PC 16:0

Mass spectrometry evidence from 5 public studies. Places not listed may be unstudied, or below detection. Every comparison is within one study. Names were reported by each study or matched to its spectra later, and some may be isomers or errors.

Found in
• blood plasma (Homo sapiens) [1 study]
• HT-1080 cells (Homo sapiens) [1 study]
• skeletal muscle (Mus musculus) [1 study]
• lung (Mus musculus) [1 study]
• blood plasma (Rattus norvegicus) [1 study]